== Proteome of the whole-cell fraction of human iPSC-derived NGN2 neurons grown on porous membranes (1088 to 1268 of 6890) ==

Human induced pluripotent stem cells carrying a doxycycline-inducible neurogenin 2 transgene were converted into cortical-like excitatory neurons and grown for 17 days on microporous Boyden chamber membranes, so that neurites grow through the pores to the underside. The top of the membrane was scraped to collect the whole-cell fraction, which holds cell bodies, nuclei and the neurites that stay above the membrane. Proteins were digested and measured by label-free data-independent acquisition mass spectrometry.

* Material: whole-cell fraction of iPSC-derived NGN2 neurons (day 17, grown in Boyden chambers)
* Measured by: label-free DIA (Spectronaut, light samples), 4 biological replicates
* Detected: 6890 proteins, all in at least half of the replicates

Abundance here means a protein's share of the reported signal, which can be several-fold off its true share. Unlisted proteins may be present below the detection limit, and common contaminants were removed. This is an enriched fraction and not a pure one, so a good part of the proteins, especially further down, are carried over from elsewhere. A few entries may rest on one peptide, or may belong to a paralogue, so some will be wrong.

Gene	Name	Amount (%)	Detected in	Annotated in
KIF2A	Kinesin-like protein KIF2A	0.013	4/4	cytoplasm and cytoskeleton
NDUFA2	NADH dehydrogenase [ubiquinone] 1 alpha subcomplex subunit 2	0.013	4/4	mitochondrion
CPD	Carboxypeptidase D	0.013	4/4	cell membrane
MTHFD2	Bifunctional methylenetetrahydrofolate dehydrogenase/cyclohydrolase, mitochondrial	0.013	4/4	mitochondrion
LARP1	La-related protein 1	0.013	4/4	cytoplasm and cytoplasmic granule
URI1	Unconventional prefoldin RPB5 interactor 1	0.013	4/4	nucleus and cytoplasm
MYL6	Myosin light polypeptide 6	0.013	4/4	
USP9Y	Ubiquitin carboxyl-terminal hydrolase 9Y	0.013	4/4	
NDUFAF2	NADH dehydrogenase [ubiquinone] 1 alpha subcomplex assembly factor 2	0.013	4/4	mitochondrion
GSS	Glutathione synthetase	0.013	4/4	
PPT1	Palmitoyl-protein thioesterase 1	0.013	4/4	lysosome and secreted
RMDN3	Regulator of microtubule dynamics protein 3	0.013	4/4	mitochondrion and cytoplasm
ACACA	Acetyl-CoA carboxylase 1	0.013	4/4	cytoplasm and cytosol
AKR1A1	Aldo-keto reductase family 1 member A1	0.013	4/4	cytoplasm and cytosol
ADO	2-aminoethanethiol dioxygenase	0.013	4/4	
SNRPN	Small nuclear ribonucleoprotein-associated protein N	0.013	4/4	nucleus
FDFT1	Squalene synthase	0.013	4/4	endoplasmic reticulum
TRIM3	Tripartite motif-containing protein 3	0.013	4/4	cytoplasm and early endosome
NDUFA8	NADH dehydrogenase [ubiquinone] 1 alpha subcomplex subunit 8	0.013	4/4	mitochondrion
TMEM65	Transmembrane protein 65	0.013	4/4	cell membrane and mitochondrion
EI24	Etoposide-induced protein 2.4 homolog	0.013	4/4	nucleus and cytoplasm
MRPS23	Small ribosomal subunit protein mS23	0.013	4/4	mitochondrion
SLC1A4	Neutral amino acid transporter A	0.013	4/4	membrane and melanosome
SEC23IP	SEC23-interacting protein	0.013	4/4	cytoplasmic vesicle and copii-coated vesicle membrane
SH3BGRL	Adapter SH3BGRL	0.013	4/4	cytoplasm and cytosol
SCRN1	Secernin-1	0.013	4/4	cytoplasm
EPM2AIP1	EPM2A-interacting protein 1	0.013	4/4	endoplasmic reticulum
TOP1	DNA topoisomerase 1	0.013	4/4	nucleus and nucleolus
NUDT21	Cleavage and polyadenylation specificity factor subunit 5	0.013	4/4	nucleus and cytoplasm
CAPN1	Calpain-1 catalytic subunit	0.012	4/4	cytoplasm and cell membrane
MMUT	Methylmalonyl-CoA mutase, mitochondrial	0.012	4/4	mitochondrion and cytoplasm
STMN2	Stathmin-2	0.012	4/4	cytoplasm and perinuclear region
ENY2	Transcription and mRNA export factor ENY2	0.012	3/4	nucleus and nucleoplasm
DKC1	H/ACA ribonucleoprotein complex subunit DKC1	0.012	4/4	nucleus and nucleolus
IGF2R	Cation-independent mannose-6-phosphate receptor	0.012	4/4	Golgi and endosome membrane
RANGAP1	Ran GTPase-activating protein 1	0.012	4/4	cytoplasm and nucleus
MTHFD1L	Monofunctional C1-tetrahydrofolate synthase, mitochondrial	0.012	4/4	mitochondrion
VPS4A	Vacuolar protein sorting-associated protein 4A	0.012	4/4	late endosome membrane and midbody
CORO7	Coronin-7	0.012	4/4	Golgi and cytoplasmic vesicle
SMARCC1	SWI/SNF complex subunit SMARCC1	0.012	4/4	nucleus and cytoplasm
FMR1	Fragile X messenger ribonucleoprotein 1	0.012	4/4	cytoplasm and cytoplasmic ribonucleoprotein granule
CLASP1	CLIP-associating protein 1	0.012	4/4	cytoplasm and cytoskeleton
NIT1	Deaminated glutathione amidase	0.012	4/4	mitochondrion and cytoplasm
MRPS22	Small ribosomal subunit protein mS22	0.012	4/4	mitochondrion
MYL12B/MYL12A	Myosin regulatory light chain 12B	0.012	4/4	
DYNC1I2	Cytoplasmic dynein 1 intermediate chain 2	0.012	4/4	cytoplasm and cytoskeleton
SPCS3	Signal peptidase complex subunit 3	0.012	4/4	endoplasmic reticulum
AP3M1	AP-3 complex subunit mu-1	0.012	4/4	Golgi and cytoplasmic vesicle membrane
PSMA5	Proteasome subunit alpha type-5	0.012	4/4	cytoplasm and nucleus
CLPX	ATP-dependent clpX-like chaperone, mitochondrial	0.012	4/4	mitochondrion
AGPS	Alkyldihydroxyacetonephosphate synthase, peroxisomal	0.012	4/4	peroxisome
SARS2	Serine--tRNA ligase, mitochondrial	0.012	4/4	mitochondrion
THOC3	THO complex subunit 3	0.012	4/4	nucleus
USP39	Ubiquitin carboxyl-terminal hydrolase 39	0.012	4/4	nucleus
XPO1	Exportin-1	0.012	4/4	cytoplasm and nucleus
NPTN	Neuroplastin	0.012	4/4	cell membrane and postsynaptic density
PRKACA	cAMP-dependent protein kinase catalytic subunit alpha	0.012	4/4	cytoplasm and cell membrane
UBR4	E3 ubiquitin-protein ligase UBR4	0.012	4/4	cytoplasm and cytoskeleton
IPO4	Importin-4	0.012	4/4	cytoplasm and nucleus
CYRIB	CYFIP-related Rac1 interactor B	0.012	4/4	membrane and mitochondrion
ABAT	4-aminobutyrate aminotransferase, mitochondrial	0.012	4/4	mitochondrion
VANGL2	Vang-like protein 2	0.012	4/4	cell membrane
NANS	N-acetylneuraminate-9-phosphate synthase	0.012	4/4	
EIF3K	Eukaryotic translation initiation factor 3 subunit K	0.012	4/4	nucleus and cytoplasm
PLEC	Plectin	0.012	4/4	cytoplasm and cytoskeleton
STRAP	Serine-threonine kinase receptor-associated protein	0.012	4/4	cytoplasm and nucleus
MPDU1	Mannose-P-dolichol utilization defect 1 protein	0.012	4/4	membrane
POLDIP3	Polymerase delta-interacting protein 3	0.012	4/4	nucleus and cytoplasm
POLR3K	DNA-directed RNA polymerase III subunit RPC10	0.012	3/4	nucleus
MAP2K4	Dual specificity mitogen-activated protein kinase kinase 4	0.012	4/4	cytoplasm and nucleus
KPNA6	Importin subunit alpha-7	0.012	4/4	
AFAP1	Actin filament-associated protein 1	0.012	4/4	cytoplasm and cytoskeleton
FBL	rRNA 2'-O-methyltransferase fibrillarin	0.012	4/4	nucleus and nucleolus
RAB2B	Ras-related protein Rab-2B	0.012	4/4	cell membrane and endoplasmic reticulum
SART3	Spliceosome associated factor 3, U4/U6 recycling protein	0.012	4/4	nucleus and nucleoplasm
ACADVL	Very long-chain specific acyl-CoA dehydrogenase, mitochondrial	0.012	4/4	mitochondrion
EZR	Ezrin	0.012	4/4	apical cell membrane and cell projection
RPS21	Small ribosomal subunit protein eS21	0.012	4/4	cytoplasm and cytosol
DDX21	Nucleolar RNA helicase 2	0.012	4/4	nucleus and nucleolus
PSMD7	26S proteasome non-ATPase regulatory subunit 7	0.012	4/4	
ABCF1	ATP-binding cassette sub-family F member 1	0.012	4/4	cytoplasm and nucleus
MRPL38	Large ribosomal subunit protein mL38	0.012	4/4	mitochondrion
CEPT1	Choline/ethanolaminephosphotransferase 1	0.012	4/4	endoplasmic reticulum and nucleus
COTL1	Coactosin-like protein	0.012	4/4	cytoplasm and cytoskeleton
ZNF428	Zinc finger protein 428	0.012	4/4	
TRA2A	Transformer-2 protein homolog alpha	0.012	4/4	nucleus
PTPN1	Tyrosine-protein phosphatase non-receptor type 1	0.012	4/4	endoplasmic reticulum
AGK	Acylglycerol kinase, mitochondrial	0.012	4/4	mitochondrion
SYT2	Synaptotagmin-2	0.012	4/4	cytoplasmic vesicle and secretory vesicle
NUP93	Nuclear pore complex protein Nup93	0.012	4/4	nucleus and nuclear pore complex
DNAJA3	DnaJ homolog subfamily A member 3, mitochondrial	0.012	4/4	mitochondrion and cytoplasm
PKP4	Plakophilin-4	0.012	4/4	cell junction and desmosome
OSBPL8	Oxysterol-binding protein-related protein 8	0.012	4/4	endoplasmic reticulum and nucleus
BUD31	Protein BUD31 homolog	0.012	4/4	nucleus
COX6A1	Cytochrome c oxidase subunit 6A1, mitochondrial	0.012	4/4	mitochondrion
SNW1	SNW domain-containing protein 1	0.012	4/4	nucleus
HIBCH	3-hydroxyisobutyryl-CoA hydrolase, mitochondrial	0.012	4/4	mitochondrion
STX12	Syntaxin-12	0.012	4/4	endosome membrane and Golgi
VBP1	Prefoldin subunit 3	0.012	4/4	cytoplasm and nucleus
SEC24B	Protein transport protein Sec24B	0.012	4/4	cytoplasmic vesicle and copii-coated vesicle membrane
DCTN4	Dynactin subunit 4	0.012	4/4	cytoplasm and cytoskeleton
PIN1	Peptidyl-prolyl cis-trans isomerase NIMA-interacting 1	0.012	4/4	nucleus and cytoplasm
PSMB3	Proteasome subunit beta type-3	0.012	4/4	cytoplasm and nucleus
AIMP1	Aminoacyl tRNA synthase complex-interacting multifunctional protein 1	0.012	4/4	nucleus and cytoplasm
DICER1	Endoribonuclease Dicer	0.012	4/4	cytoplasm and perinuclear region
LNPK	Endoplasmic reticulum junction formation protein lunapark	0.011	4/4	endoplasmic reticulum
PPP3CA	Protein phosphatase 3 catalytic subunit alpha	0.011	4/4	cytoplasm and cell membrane
SEZ6L2	Seizure 6-like protein 2	0.011	4/4	cell membrane and endoplasmic reticulum
TMEM50A	Transmembrane protein 50A	0.011	4/4	membrane
HNRNPH3	Heterogeneous nuclear ribonucleoprotein H3	0.011	4/4	nucleus
CYP51A1	Lanosterol 14-alpha demethylase	0.011	4/4	endoplasmic reticulum and microsome membrane
ATAD1	Outer mitochondrial transmembrane helix translocase	0.011	4/4	mitochondrion and peroxisome
PDE12	2',5'-phosphodiesterase 12	0.011	4/4	mitochondrion
CSNK2B	Casein kinase II subunit beta	0.011	4/4	nucleus
POLDIP2	Polymerase delta-interacting protein 2	0.011	4/4	mitochondrion and nucleus
VPS26B	Vacuolar protein sorting-associated protein 26B	0.011	4/4	cytoplasm and membrane
NUP160	Nuclear pore complex protein Nup160	0.011	4/4	nucleus and nuclear pore complex
WFIKKN2	WAP, Kazal, immunoglobulin, Kunitz and NTR domain-containing protein 2	0.011	4/4	secreted
PC	Pyruvate carboxylase, mitochondrial	0.011	4/4	mitochondrion
TTLL12	Tubulin--tyrosine ligase-like protein 12	0.011	4/4	cytoplasm and midbody
CCDC136	Coiled-coil domain-containing protein 136	0.011	4/4	cytoplasmic vesicle and secretory vesicle
PCMT1	Protein-L-isoaspartate(D-aspartate) O-methyltransferase	0.011	4/4	cytoplasm and cytosol
BRWD1	Bromodomain and WD repeat-containing protein 1	0.011	4/4	cytoplasm and nucleus
PRRC2A	Protein PRRC2A	0.011	4/4	cytoplasm and nucleus
COL6A1	Collagen alpha-1(VI) chain	0.011	4/4	secreted and extracellular space
PSMC5	26S proteasome regulatory subunit 8	0.011	4/4	cytoplasm and nucleus
ACAD8	Isobutyryl-CoA dehydrogenase, mitochondrial	0.011	4/4	mitochondrion
PPP5C	Serine/threonine-protein phosphatase 5	0.011	4/4	nucleus and cytoplasm
GRK3	G protein-coupled receptor kinase 3	0.011	4/4	postsynapse and presynapse
LRP1	Prolow-density lipoprotein receptor-related protein 1	0.011	4/4	cell membrane and membrane
MRPL22	Large ribosomal subunit protein uL22m	0.011	4/4	mitochondrion
SEPTIN11	Septin-11	0.011	4/4	cytoplasm and cytoskeleton
FAF2	FAS-associated factor 2	0.011	4/4	cytoplasm and lipid droplet
ACTR1B	Beta-centractin	0.011	4/4	cytoplasm and cytoskeleton
KRT18	Keratin, type I cytoskeletal 18	0.011	4/4	nucleus and cytoplasm
PSMB2	Proteasome subunit beta type-2	0.011	4/4	cytoplasm and nucleus
HRAS	GTPase HRas	0.011	4/4	cell membrane and Golgi
NME3	Nucleoside diphosphate kinase 3	0.011	4/4	mitochondrion and cytoplasm
SLC18A3	Vesicular acetylcholine transporter	0.011	4/4	cytoplasmic vesicle and secretory vesicle
ISOC1	Isochorismatase domain-containing protein 1	0.011	4/4	
MSN	Moesin	0.011	4/4	cell membrane and cytoplasm
CNPY2	Protein canopy homolog 2	0.011	4/4	endoplasmic reticulum
RAE1	mRNA export factor RAE1	0.011	4/4	cytoplasm and nucleus
SRRT	Serrate RNA effector molecule homolog	0.011	4/4	nucleus and nucleoplasm
PLRG1	Pleiotropic regulator 1	0.011	4/4	nucleus
KIF11	Kinesin-like protein KIF11	0.011	4/4	cytoplasm and cytoskeleton
HMGCS1	Hydroxymethylglutaryl-CoA synthase, cytoplasmic	0.011	4/4	cytoplasm
DPP3	Dipeptidyl peptidase 3	0.011	4/4	cytoplasm and cytosol
UBE2Z	Ubiquitin-conjugating enzyme E2 Z	0.011	4/4	cytoplasm and nucleus
SAFB2	Scaffold attachment factor B2	0.011	4/4	cytoplasm and nucleus
CIRBP	Cold-inducible RNA-binding protein	0.011	4/4	nucleus and nucleoplasm
ERGIC1	Endoplasmic reticulum-Golgi intermediate compartment protein 1	0.011	4/4	endoplasmic reticulum and Golgi
SUGP2	SURP and G-patch domain-containing protein 2	0.011	4/4	nucleus
COPG2	Coatomer subunit gamma-2	0.011	4/4	cytoplasm and cytosol
UFD1	Ubiquitin recognition factor in ER-associated degradation protein 1	0.011	4/4	nucleus and cytoplasm
MARCHF5	E3 ubiquitin-protein ligase MARCHF5	0.011	4/4	mitochondrion and endoplasmic reticulum
GALC	Galactocerebrosidase	0.011	4/4	lysosome
BASP1	Brain acid soluble protein 1	0.011	4/4	cell membrane and cell projection
GNA13	Guanine nucleotide-binding protein subunit alpha-13	0.011	4/4	cell membrane and melanosome
SYNGR3	Synaptogyrin-3	0.011	4/4	cytoplasmic vesicle and secretory vesicle
STXBP2	Syntaxin-binding protein 2	0.011	4/4	
MRPL58	Large ribosomal subunit protein mL62	0.011	4/4	mitochondrion
UBE2O	(E3-independent) E2 ubiquitin-conjugating enzyme	0.011	4/4	cytoplasm and nucleus
HMGB3	High mobility group protein B3	0.011	4/4	nucleus and chromosome
TXNRD1	Thioredoxin reductase 1, cytoplasmic	0.011	4/4	cytoplasm and nucleus
ARFGAP2	ADP-ribosylation factor GTPase-activating protein 2	0.011	4/4	cytoplasm and Golgi
DNAJA1	DnaJ homolog subfamily A member 1	0.011	4/4	membrane and cytoplasm
BAG6	Large proline-rich protein BAG6	0.011	4/4	cytoplasm and cytosol
ACTL6A	Actin-like protein 6A	0.011	4/4	nucleus
SNRPA	U1 small nuclear ribonucleoprotein A	0.011	4/4	nucleus
PITRM1	Presequence protease, mitochondrial	0.011	4/4	mitochondrion
SCFD1	Sec1 family domain-containing protein 1	0.011	4/4	cytoplasm and endoplasmic reticulum
AASS	Alpha-aminoadipic semialdehyde synthase, mitochondrial	0.011	4/4	mitochondrion
SCP2	Sterol carrier protein 2	0.011	4/4	peroxisome and cytoplasm
CACNA2D2	Voltage-dependent calcium channel subunit alpha-2/delta-2	0.011	4/4	membrane
TP53BP1	TP53-binding protein 1	0.011	4/4	nucleus and chromosome
PTCD3	Small ribosomal subunit protein mS39	0.011	4/4	mitochondrion
TFB1M	Dimethyladenosine transferase 1, mitochondrial	0.011	4/4	mitochondrion
CCDC124	Coiled-coil domain-containing protein 124	0.011	4/4	cytoplasm and cytoskeleton
HIP1	Huntingtin-interacting protein 1	0.011	4/4	cytoplasm and nucleus
SUSD2	Sushi domain-containing protein 2	0.011	4/4	cell membrane